Os12g0236500 – Os12g0236500 protein, Oryza sativa

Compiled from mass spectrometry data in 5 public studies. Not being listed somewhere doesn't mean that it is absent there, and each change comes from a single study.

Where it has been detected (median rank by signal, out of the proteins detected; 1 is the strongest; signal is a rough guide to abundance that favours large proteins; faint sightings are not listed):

  seedling: #700 of 4200 (1 study)
  seed: #1100 of 6000 (1 study)
  leaf: #1700 of 7800 (3 studies, 1300 to 4700)
  cultured cells: #1100 of 1900 (1 study)